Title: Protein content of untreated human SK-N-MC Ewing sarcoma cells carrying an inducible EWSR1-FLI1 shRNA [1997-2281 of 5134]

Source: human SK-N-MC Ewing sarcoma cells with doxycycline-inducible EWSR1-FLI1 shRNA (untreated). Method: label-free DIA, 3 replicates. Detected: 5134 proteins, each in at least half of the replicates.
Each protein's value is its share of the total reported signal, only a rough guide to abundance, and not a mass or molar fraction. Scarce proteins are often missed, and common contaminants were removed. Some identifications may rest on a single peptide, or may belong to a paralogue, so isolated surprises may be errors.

1997. POLR2E (DNA-directed RNA polymerases I, II, and III subunit RPABC1) [P19388]	56 ppm
1998. FANCD2 (Fanconi anemia group D2 protein) [Q9BXW9]	55 ppm
1999. USP24 (Ubiquitin carboxyl-terminal hydrolase 24) [Q9UPU5]	55 ppm
2000. NCAM2 (Neural cell adhesion molecule 2) [O15394]	55 ppm
2001. YTHDC2 (3'-5' RNA helicase YTHDC2) [Q9H6S0]	55 ppm
2002. RPS29 (Small ribosomal subunit protein uS14) [P62273]	55 ppm
2003. SLC25A6 (ADP/ATP translocase 3) [P12236]	55 ppm
2004. PPP4R2 (Serine/threonine-protein phosphatase 4 regulatory subunit 2) [Q9NY27]	55 ppm
2005. ARHGEF12 (Rho guanine nucleotide exchange factor 12) [Q9NZN5]	55 ppm
2006. ARMT1 (Damage-control phosphatase ARMT1) [Q9H993]	55 ppm
2007. MAP4K4 (Mitogen-activated protein kinase kinase kinase kinase 4) [O95819]	55 ppm
2008. NUFIP2 (FMR1-interacting protein NUFIP2) [Q7Z417]	55 ppm
2009. BRI3BP (BRI3-binding protein) [Q8WY22]	55 ppm
2010. NELFE (Negative elongation factor E) [P18615]	55 ppm
2011. SAP18 (Histone deacetylase complex subunit SAP18) [O00422]	54 ppm
2012. IFT88 (Intraflagellar transport protein 88 homolog) [Q13099]	54 ppm
2013. METAP1 (Methionine aminopeptidase 1) [P53582]	54 ppm
2014. NOP14 (Nucleolar protein 14) [P78316]	54 ppm
2015. YLPM1 (YLP motif-containing protein 1) [P49750]	54 ppm
2016. ZNF532 (Zinc finger protein 532) [Q9HCE3]	54 ppm
2017. ALCAM (CD166 antigen) [Q13740]	54 ppm
2018. ATP2C1 (Calcium-transporting ATPase type 2C member 1) [P98194]	54 ppm
2019. MYO6 (Unconventional myosin-VI) [Q9UM54]	54 ppm
2020. INPPL1 (Phosphatidylinositol 3,4,5-trisphosphate 5-phosphatase 2) [O15357]	54 ppm
2021. TNRC6A (Trinucleotide repeat-containing gene 6A protein) [Q8NDV7]	54 ppm
2022. DCTN3 (Dynactin subunit 3) [O75935]	54 ppm
2023. CLTA (Clathrin light chain A) [P09496]	54 ppm
2024. SLC25A1 (Tricarboxylate transport protein, mitochondrial) [P53007]	54 ppm
2025. MRPS22 (Small ribosomal subunit protein mS22) [P82650]	54 ppm
2026. EXOSC6 (Exosome complex component MTR3) [Q5RKV6]	54 ppm
2027. DNAJC9 (DnaJ homolog subfamily C member 9) [Q8WXX5]	54 ppm
2028. BAX (Apoptosis regulator BAX) [Q07812]	54 ppm
2029. ALG5 (Dolichyl-phosphate beta-glucosyltransferase) [Q9Y673]	54 ppm
2030. LRRFIP1 (Leucine-rich repeat flightless-interacting protein 1) [Q32MZ4]	54 ppm
2031. ADAM10 (Disintegrin and metalloproteinase domain-containing protein 10) [O14672]	54 ppm
2032. MRPL1 (Large ribosomal subunit protein uL1m) [Q9BYD6]	53 ppm
2033. LMTK2 (Serine/threonine-protein kinase LMTK2) [Q8IWU2]	53 ppm
2034. LSAMP (Limbic system-associated membrane protein) [Q13449]	53 ppm
2035. FERMT2 (Fermitin family homolog 2) [Q96AC1]	53 ppm
2036. JPT2 (Jupiter microtubule associated homolog 2) [Q9H910]	53 ppm
2037. KIF20A (Kinesin-like protein KIF20A) [O95235]	53 ppm
2038. GIT2 (ARF GTPase-activating protein GIT2) [Q14161]	53 ppm
2039. LSM14B (Protein LSM14 homolog B) [Q9BX40]	53 ppm
2040. MRPL19 (Large ribosomal subunit protein bL19m) [P49406]	53 ppm
2041. IPO13 (Importin-13) [O94829]	53 ppm
2042. ANKHD1 (Ankyrin repeat and KH domain-containing protein 1) [Q8IWZ3]	53 ppm
2043. BAZ2A (Bromodomain adjacent to zinc finger domain protein 2A) [Q9UIF9]	53 ppm
2044. SNX6 (Sorting nexin-6) [Q9UNH7]	53 ppm
2045. DEK (Protein DEK) [P35659]	53 ppm
2046. ERAP1 (Endoplasmic reticulum aminopeptidase 1) [Q9NZ08]	53 ppm
2047. ADAM17 (Disintegrin and metalloproteinase domain-containing protein 17) [P78536]	53 ppm
2048. TSPO (Translocator protein) [P30536]	53 ppm
2049. RIF1 (Telomere-associated protein RIF1) [Q5UIP0]	53 ppm
2050. CC2D1B (Coiled-coil and C2 domain-containing protein 1B) [Q5T0F9]	53 ppm
2051. DDX10 (Probable ATP-dependent RNA helicase DDX10) [Q13206]	53 ppm
2052. REXO2 (Oligoribonuclease, mitochondrial) [Q9Y3B8]	53 ppm
2053. TK1 (Thymidine kinase, cytosolic) [P04183]	53 ppm
2054. TSNAX (Translin-associated protein X) [Q99598]	53 ppm
2055. COTL1 (Coactosin-like protein) [Q14019]	53 ppm
2056. SCAMP2 (Secretory carrier-associated membrane protein 2) [O15127]	53 ppm
2057. EPHX1 (Epoxide hydrolase 1) [P07099]	52 ppm
2058. WBP11 (WW domain-binding protein 11) [Q9Y2W2]	52 ppm
2059. POLR1C (DNA-directed RNA polymerases I and III subunit RPAC1) [O15160]	52 ppm
2060. ATG3 (Ubiquitin-like-conjugating enzyme ATG3) [Q9NT62]	52 ppm
2061. IRS2 (Insulin receptor substrate 2) [Q9Y4H2]	52 ppm
2062. ELOB (Elongin-B) [Q15370]	52 ppm
2063. SLFN11 (Schlafen family member 11) [Q7Z7L1]	52 ppm
2064. MACROD1 (ADP-ribose glycohydrolase MACROD1) [Q9BQ69]	52 ppm
2065. DNAJA3 (DnaJ homolog subfamily A member 3, mitochondrial) [Q96EY1]	52 ppm
2066. RBMX (RNA-binding motif protein, X chromosome) [P38159]	52 ppm
2067. PGRMC2 (Membrane-associated progesterone receptor component 2) [O15173]	52 ppm
2068. SMARCC2 (SWI/SNF complex subunit SMARCC2) [Q8TAQ2]	52 ppm
2069. UBE2Z (Ubiquitin-conjugating enzyme E2 Z) [Q9H832]	52 ppm
2070. PAPOLA (Poly(A) polymerase alpha) [P51003]	52 ppm
2071. TBL1XR1 (F-box-like/WD repeat-containing protein TBL1XR1) [Q9BZK7]	52 ppm
2072. QTRT1 (Queuine tRNA-ribosyltransferase catalytic subunit 1) [Q9BXR0]	52 ppm
2073. DTYMK (Thymidylate kinase) [P23919]	52 ppm
2074. TP53 (Cellular tumor antigen p53) [P04637]	52 ppm
2075. CRTAP (Cartilage-associated protein) [O75718]	52 ppm
2076. VPS4A (Vacuolar protein sorting-associated protein 4A) [Q9UN37]	52 ppm
2077. PPP1CC (Serine/threonine-protein phosphatase PP1-gamma catalytic subunit) [P36873]	52 ppm
2078. MMS19 (MMS19 nucleotide excision repair protein homolog) [Q96T76]	52 ppm
2079. PDPR (Pyruvate dehydrogenase phosphatase regulatory subunit, mitochondrial) [Q8NCN5]	52 ppm
2080. BPNT2 (Golgi-resident adenosine 3',5'-bisphosphate 3'-phosphatase) [Q9NX62]	52 ppm
2081. PRIM1 (DNA primase small subunit) [P49642]	52 ppm
2082. TXLNA (Alpha-taxilin) [P40222]	52 ppm
2083. DDI2 (Protein DDI1 homolog 2) [Q5TDH0]	52 ppm
2084. UTP11 (Probable U3 small nucleolar RNA-associated protein 11) [Q9Y3A2]	51 ppm
2085. SRI (Sorcin) [P30626]	51 ppm
2086. DHFR (Dihydrofolate reductase) [P00374]	51 ppm
2087. KAT7 (Histone acetyltransferase KAT7) [O95251]	51 ppm
2088. PALS2 (Protein PALS2) [Q9NZW5]	51 ppm
2089. DCTN4 (Dynactin subunit 4) [Q9UJW0]	51 ppm
2090. MPI (Mannose-6-phosphate isomerase) [P34949]	51 ppm
2091. HIBADH (3-hydroxyisobutyrate dehydrogenase, mitochondrial) [P31937]	51 ppm
2092. ABCB7 (Iron-sulfur clusters transporter ABCB7, mitochondrial) [O75027]	51 ppm
2093. INTS2 (Integrator complex subunit 2) [Q9H0H0]	51 ppm
2094. YTHDF3 (YTH domain-containing family protein 3) [Q7Z739]	51 ppm
2095. MAP2K1 (Dual specificity mitogen-activated protein kinase kinase 1) [Q02750]	51 ppm
2096. LARP4 (La-related protein 4) [Q71RC2]	51 ppm
2097. RABGGTB (Geranylgeranyl transferase type-2 subunit beta) [P53611]	51 ppm
2098. MRPL2 (Large ribosomal subunit protein uL2m) [Q5T653]	51 ppm
2099. CLASP1 (CLIP-associating protein 1) [Q7Z460]	51 ppm
2100. PACSIN2 (Protein kinase C and casein kinase substrate in neurons protein 2) [Q9UNF0]	51 ppm
2101. TMEM165 (Putative divalent cation/proton antiporter TMEM165) [Q9HC07]	51 ppm
2102. HECTD3 (E3 ubiquitin-protein ligase HECTD3) [Q5T447]	51 ppm
2103. JMJD6 (Bifunctional arginine demethylase and lysyl-hydroxylase JMJD6) [Q6NYC1]	51 ppm
2104. MRPL58 (Large ribosomal subunit protein mL62) [Q14197]	51 ppm
2105. ESYT2 (Extended synaptotagmin-2) [A0FGR8]	51 ppm
2106. GALNT2 (Polypeptide N-acetylgalactosaminyltransferase 2) [Q10471]	51 ppm
2107. ARL1 (ADP-ribosylation factor-like protein 1) [P40616]	51 ppm
2108. LYPLA2 (Acyl-protein thioesterase 2) [O95372]	50 ppm
2109. RFC3 (Replication factor C subunit 3) [P40938]	50 ppm
2110. CLCC1 (Chloride channel CLIC-like protein 1) [Q96S66]	50 ppm
2111. HEATR5B (HEAT repeat-containing protein 5B) [Q9P2D3]	50 ppm
2112. COL15A1 (Collagen alpha-1(XV) chain) [P39059]	50 ppm
2113. FAM120A (Constitutive coactivator of PPAR-gamma-like protein 1) [Q9NZB2]	50 ppm
2114. PPRC1 (Peroxisome proliferator-activated receptor gamma coactivator-related protein 1) [Q5VV67]	50 ppm
2115. EXOSC2 (Exosome complex component RRP4) [Q13868]	50 ppm
2116. AP3S1 (AP-3 complex subunit sigma-1) [Q92572]	50 ppm
2117. BUD31 (Protein BUD31 homolog) [P41223]	50 ppm
2118. MRPS17 (Small ribosomal subunit protein uS17m) [Q9Y2R5]	50 ppm
2119. NEMF (Ribosome quality control complex subunit NEMF) [O60524]	50 ppm
2120. TUBB4A (Tubulin beta-4A chain) [P04350]	50 ppm
2121. TOP2B (DNA topoisomerase 2-beta) [Q02880]	50 ppm
2122. PLRG1 (Pleiotropic regulator 1) [O43660]	50 ppm
2123. TOMM5 (Mitochondrial import receptor subunit TOM5 homolog) [Q8N4H5]	50 ppm
2124. MAPK3 (Mitogen-activated protein kinase 3) [P27361]	50 ppm
2125. THOC1 (THO complex subunit 1) [Q96FV9]	50 ppm
2126. IST1 (IST1 homolog) [P53990]	50 ppm
2127. TTC1 (Tetratricopeptide repeat protein 1) [Q99614]	49 ppm
2128. CTSL (Procathepsin L) [P07711]	49 ppm
2129. HCCS (Holocytochrome c-type synthase) [P53701]	49 ppm
2130. NUCB1 (Nucleobindin-1) [Q02818]	49 ppm
2131. GNL2 (Nucleolar GTP-binding protein 2) [Q13823]	49 ppm
2132. ARF6 (ADP-ribosylation factor 6) [P62330]	49 ppm
2133. MTCH1 (Mitochondrial carrier homolog 1) [Q9NZJ7]	49 ppm
2134. GNAQ (Guanine nucleotide-binding protein G(q) subunit alpha) [P50148]	49 ppm
2135. UBXN6 (UBX domain-containing protein 6) [Q9BZV1]	49 ppm
2136. TMED5 (Transmembrane emp24 domain-containing protein 5) [Q9Y3A6]	49 ppm
2137. XRCC1 (DNA repair protein XRCC1) [P18887]	49 ppm
2138. DSP (Desmoplakin) [P15924]	49 ppm
2139. GLB1 (Beta-galactosidase) [P16278]	49 ppm
2140. HDDC2 (5'-deoxynucleotidase HDDC2) [Q7Z4H3]	49 ppm
2141. WDR18 (WD repeat-containing protein 18) [Q9BV38]	49 ppm
2142. PTGES2 (Prostaglandin E synthase 2) [Q9H7Z7]	49 ppm
2143. MRPS27 (Small ribosomal subunit protein mS27) [Q92552]	49 ppm
2144. EEF2K (Eukaryotic elongation factor 2 kinase) [O00418]	49 ppm
2145. TBXAS1 (Thromboxane-A synthase) [P24557]	49 ppm
2146. GALM (Galactose mutarotase) [Q96C23]	49 ppm
2147. BAG3 (BAG family molecular chaperone regulator 3) [O95817]	49 ppm
2148. ZNF277 (Zinc finger protein 277) [Q9NRM2]	49 ppm
2149. NADK2 (NAD kinase 2, mitochondrial) [Q4G0N4]	49 ppm
2150. CLNS1A (Methylosome subunit pICln) [P54105]	49 ppm
2151. DRG2 (Developmentally-regulated GTP-binding protein 2) [P55039]	49 ppm
2152. USP4 (Ubiquitin carboxyl-terminal hydrolase 4) [Q13107]	49 ppm
2153. RPL7L1 (Ribosomal protein uL30-like) [Q6DKI1]	49 ppm
2154. WDR82 (WD repeat-containing protein 82) [Q6UXN9]	49 ppm
2155. SMARCE1 (SWI/SNF-related matrix-associated actin-dependent regulator of chromatin subfamily E member 1) [Q969G3]	48 ppm
2156. FNDC3A (Fibronectin type-III domain-containing protein 3A) [Q9Y2H6]	48 ppm
2157. RFC5 (Replication factor C subunit 5) [P40937]	48 ppm
2158. GSPT2 (Eukaryotic peptide chain release factor GTP-binding subunit ERF3B) [Q8IYD1]	48 ppm
2159. FAM3C (Protein FAM3C) [Q92520]	48 ppm
2160. GOLGA2 (Golgin subfamily A member 2) [Q08379]	48 ppm
2161. TRIM26 (Tripartite motif-containing protein 26) [Q12899]	48 ppm
2162. SRSF10 (Serine/arginine-rich splicing factor 10) [O75494]	48 ppm
2163. JPT1 (Jupiter microtubule associated homolog 1) [Q9UK76]	48 ppm
2164. LAMP1 (Lysosome-associated membrane glycoprotein 1) [P11279]	48 ppm
2165. PLXNB2 (Plexin-B2) [O15031]	48 ppm
2166. BPTF (Nucleosome-remodeling factor subunit BPTF) [Q12830]	48 ppm
2167. CCNY (Cyclin-Y) [Q8ND76]	48 ppm
2168. HIKESHI (Protein Hikeshi) [Q53FT3]	48 ppm
2169. PCYT2 (Ethanolamine-phosphate cytidylyltransferase) [Q99447]	48 ppm
2170. TMEM205 (Transmembrane protein 205) [Q6UW68]	48 ppm
2171. ARHGEF7 (Rho guanine nucleotide exchange factor 7) [Q14155]	48 ppm
2172. TXNDC17 (Thioredoxin domain-containing protein 17) [Q9BRA2]	48 ppm
2173. ABCF3 (ATP-binding cassette sub-family F member 3) [Q9NUQ8]	48 ppm
2174. CAB39 (Calcium-binding protein 39) [Q9Y376]	48 ppm
2175. ADPRS (ADP-ribosylhydrolase ARH3) [Q9NX46]	47 ppm
2176. LSM7 (U6 snRNA-associated Sm-like protein LSm7) [Q9UK45]	47 ppm
2177. KDM3B (Lysine-specific demethylase 3B) [Q7LBC6]	47 ppm
2178. GRPEL1 (GrpE protein homolog 1, mitochondrial) [Q9HAV7]	47 ppm
2179. PLPBP (Pyridoxal phosphate homeostasis protein) [O94903]	47 ppm
2180. ABHD10 (Palmitoyl-protein thioesterase ABHD10, mitochondrial) [Q9NUJ1]	47 ppm
2181. TOMM20 (Mitochondrial import receptor subunit TOM20 homolog) [Q15388]	47 ppm
2182. NT5C2 (Cytosolic purine 5'-nucleotidase) [P49902]	47 ppm
2183. VAPB (Vesicle-associated membrane protein-associated protein B/C) [O95292]	47 ppm
2184. VPS26B (Vacuolar protein sorting-associated protein 26B) [Q4G0F5]	47 ppm
2185. LSM4 (U6 snRNA-associated Sm-like protein LSm4) [Q9Y4Z0]	47 ppm
2186. PSAP (Prosaposin) [P07602]	47 ppm
2187. WDR70 (WD repeat-containing protein 70) [Q9NW82]	47 ppm
2188. UBA5 (Ubiquitin-like modifier-activating enzyme 5) [Q9GZZ9]	47 ppm
2189. RCN1 (Reticulocalbin-1) [Q15293]	47 ppm
2190. FKBP1A (Peptidyl-prolyl cis-trans isomerase FKBP1A) [P62942]	47 ppm
2191. PSMG2 (Proteasome assembly chaperone 2) [Q969U7]	47 ppm
2192. PHF6 (PHD finger protein 6) [Q8IWS0]	47 ppm
2193. SAFB2 (Scaffold attachment factor B2) [Q14151]	47 ppm
2194. RAB11FIP1 (Rab11 family-interacting protein 1) [Q6WKZ4]	47 ppm
2195. DCAF7 (DDB1- and CUL4-associated factor 7) [P61962]	46 ppm
2196. CDK2 (Cyclin-dependent kinase 2) [P24941]	46 ppm
2197. SARS2 (Serine--tRNA ligase, mitochondrial) [Q9NP81]	46 ppm
2198. FKBP9 (Peptidyl-prolyl cis-trans isomerase FKBP9) [O95302]	46 ppm
2199. EPB41L1 (Band 4.1-like protein 1) [Q9H4G0]	46 ppm
2200. NQO2 (Ribosyldihydronicotinamide dehydrogenase [quinone]) [P16083]	46 ppm
2201. PIN4 (Peptidyl-prolyl cis-trans isomerase NIMA-interacting 4) [Q9Y237]	46 ppm
2202. ZC3HAV1L (Zinc finger CCCH-type antiviral protein 1-like) [Q96H79]	46 ppm
2203. TUT7 (Terminal uridylyltransferase 7) [Q5VYS8]	46 ppm
2204. DSG2 (Desmoglein-2) [Q14126]	46 ppm
2205. WDR45 (WD repeat domain phosphoinositide-interacting protein 4) [Q9Y484]	46 ppm
2206. PEG10 (Retrotransposon-derived protein PEG10) [Q86TG7]	46 ppm
2207. PCYT1A (Choline-phosphate cytidylyltransferase A) [P49585]	46 ppm
2208. CHAMP1 (Chromosome alignment-maintaining phosphoprotein 1) [Q96JM3]	46 ppm
2209. CFL2 (Cofilin-2) [Q9Y281]	46 ppm
2210. TRMT112 (Multifunctional methyltransferase subunit TRM112-like protein) [Q9UI30]	46 ppm
2211. ELOVL5 (Very long chain fatty acid elongase 5) [Q9NYP7]	46 ppm
2212. RAE1 (mRNA export factor RAE1) [P78406]	46 ppm
2213. PNO1 (RNA-binding protein PNO1) [Q9NRX1]	46 ppm
2214. BCKDHA (2-oxoisovalerate dehydrogenase subunit alpha, mitochondrial) [P12694]	46 ppm
2215. ALDH6A1 (Methylmalonate-semialdehyde/malonate-semialdehyde dehydrogenase [acylating], mitochondrial) [Q02252]	46 ppm
2216. EXOC7 (Exocyst complex component 7) [Q9UPT5]	46 ppm
2217. NIF3L1 (NIF3-like protein 1) [Q9GZT8]	46 ppm
2218. RBM27 (RNA-binding protein 27) [Q9P2N5]	45 ppm
2219. STXBP2 (Syntaxin-binding protein 2) [Q15833]	45 ppm
2220. GTPBP2 (GTP-binding protein 2) [Q9BX10]	45 ppm
2221. TLE3 (Transducin-like enhancer protein 3) [Q04726]	45 ppm
2222. MGST3 (Glutathione S-transferase 3, mitochondrial) [O14880]	45 ppm
2223. RUFY1 (RUN and FYVE domain-containing protein 1) [Q96T51]	45 ppm
2224. DHX34 (Probable ATP-dependent RNA helicase DHX34) [Q14147]	45 ppm
2225. LANCL2 (LanC-like protein 2) [Q9NS86]	45 ppm
2226. GPATCH8 (G patch domain-containing protein 8) [Q9UKJ3]	45 ppm
2227. SPG21 (Maspardin) [Q9NZD8]	45 ppm
2228. ACE (Angiotensin-converting enzyme) [P12821]	45 ppm
2229. MBD3 (Methyl-CpG-binding domain protein 3) [O95983]	45 ppm
2230. YRDC (Threonylcarbamoyl-AMP synthase) [Q86U90]	45 ppm
2231. NKRF (NF-kappa-B-repressing factor) [O15226]	45 ppm
2232. TIAL1 (Nucleolysin TIAR) [Q01085]	45 ppm
2233. NUP160 (Nuclear pore complex protein Nup160) [Q12769]	45 ppm
2234. MYOF (Myoferlin) [Q9NZM1]	45 ppm
2235. DDX50 (ATP-dependent RNA helicase DDX50) [Q9BQ39]	45 ppm
2236. DOCK8 (Dedicator of cytokinesis protein 8) [Q8NF50]	45 ppm
2237. MLH1 (DNA mismatch repair protein Mlh1) [P40692]	45 ppm
2238. NDUFB4 (NADH dehydrogenase [ubiquinone] 1 beta subcomplex subunit 4) [O95168]	45 ppm
2239. TMEM97 (Sigma intracellular receptor 2) [Q5BJF2]	45 ppm
2240. PPT1 (Palmitoyl-protein thioesterase 1) [P50897]	45 ppm
2241. RDH10 (Retinol dehydrogenase 10) [Q8IZV5]	45 ppm
2242. CNOT3 (CCR4-NOT transcription complex subunit 3) [O75175]	45 ppm
2243. TM9SF4 (Transmembrane 9 superfamily member 4) [Q92544]	45 ppm
2244. PRKAG1 (5'-AMP-activated protein kinase subunit gamma-1) [P54619]	45 ppm
2245. FKBP15 (FK506-binding protein 15) [Q5T1M5]	45 ppm
2246. PRKRA (Interferon-inducible double-stranded RNA-dependent protein kinase activator A) [O75569]	45 ppm
2247. M6PR (Cation-dependent mannose-6-phosphate receptor) [P20645]	45 ppm
2248. SEPTIN4 (Septin-4) [O43236]	45 ppm
2249. INF2 (Inverted formin-2) [Q27J81]	45 ppm
2250. SEC24D (Protein transport protein Sec24D) [O94855]	45 ppm
2251. GPKOW (G-patch domain and KOW motifs-containing protein) [Q92917]	45 ppm
2252. NDUFAF2 (NADH dehydrogenase [ubiquinone] 1 alpha subcomplex assembly factor 2) [Q8N183]	45 ppm
2253. PDE12 (2',5'-phosphodiesterase 12) [Q6L8Q7]	45 ppm
2254. ATP6V1E1 (V-type proton ATPase subunit E 1) [P36543]	45 ppm
2255. ILKAP (Integrin-linked kinase-associated serine/threonine phosphatase 2C) [Q9H0C8]	45 ppm
2256. GMPPB (Mannose-1-phosphate guanylyltransferase catalytic subunit beta) [Q9Y5P6]	45 ppm
2257. GCLC (Glutamate--cysteine ligase catalytic subunit) [P48506]	45 ppm
2258. ZC3H4 (Zinc finger CCCH domain-containing protein 4) [Q9UPT8]	44 ppm
2259. NARS2 (Asparaginyl-tRNA synthetase) [Q96I59]	44 ppm
2260. PMM2 (Phosphomannomutase 2) [O15305]	44 ppm
2261. SPATS2 (Spermatogenesis-associated serine-rich protein 2) [Q86XZ4]	44 ppm
2262. ABHD14B (Putative protein-lysine deacylase ABHD14B) [Q96IU4]	44 ppm
2263. NT5DC1 (5'-nucleotidase domain-containing protein 1) [Q5TFE4]	44 ppm
2264. MYDGF (Myeloid-derived growth factor) [Q969H8]	44 ppm
2265. CUL4A (Cullin-4A) [Q13619]	44 ppm
2266. ERF (ETS domain-containing transcription factor ERF) [P50548]	44 ppm
2267. FAM50A (Protein FAM50A) [Q14320]	44 ppm
2268. MRPS18A (Large ribosomal subunit protein mL66) [Q9NVS2]	44 ppm
2269. AARSD1 (Alanyl-tRNA editing protein Aarsd1) [Q9BTE6]	44 ppm
2270. MRPL13 (Large ribosomal subunit protein uL13m) [Q9BYD1]	44 ppm
2271. NCAPD3 (Condensin-2 complex subunit D3) [P42695]	44 ppm
2272. H6PD (GDH/6PGL endoplasmic bifunctional protein) [O95479]	44 ppm
2273. GIGYF2 (GRB10-interacting GYF protein 2) [Q6Y7W6]	44 ppm
2274. AFG2B (ATPase family gene 2 protein homolog B) [Q9BVQ7]	44 ppm
2275. GAK (Cyclin-G-associated kinase) [O14976]	44 ppm
2276. MRPL44 (Large ribosomal subunit protein mL44) [Q9H9J2]	43 ppm
2277. DHX40 (Probable ATP-dependent RNA helicase DHX40) [Q8IX18]	43 ppm
2278. SEC16A (Protein transport protein Sec16A) [O15027]	43 ppm
2279. C11orf54 (Ester hydrolase C11orf54) [Q9H0W9]	43 ppm
2280. DRAP1 (Dr1-associated corepressor) [Q14919]	43 ppm
2281. KRR1 (KRR1 small subunit processome component homolog) [Q13601]	43 ppm